== Vibrio cholerae hlyB, Methyl-accepting chemotaxis protein HlyB [P15492] ==

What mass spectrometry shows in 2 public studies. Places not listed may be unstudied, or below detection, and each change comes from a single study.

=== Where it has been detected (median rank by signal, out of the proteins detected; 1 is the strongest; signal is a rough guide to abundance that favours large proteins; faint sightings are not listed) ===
cultured cells — rank 460 of 2200 (1 study)

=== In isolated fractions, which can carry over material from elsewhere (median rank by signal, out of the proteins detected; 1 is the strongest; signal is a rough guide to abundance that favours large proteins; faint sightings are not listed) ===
cultured cells, membranes — rank 170 of 1700 (1 study)

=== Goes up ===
Vibrio cholerae cells | rpoN knockout vs wild type | 2.2x (n=4)
Vibrio cholerae cells | luxO knockout vs wild type | 1.5x (n=4)
Vibrio cholerae N16961 cells | rpoN knockout vs parent strain | 1.8x (n=4)
Vibrio cholerae N16961 cells | hapR complemented vs parent strain | 1.4x (n=4)

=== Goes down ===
Vibrio cholerae cells | luxO and hapR double knockout vs luxO knockout | 1.6x (n=4)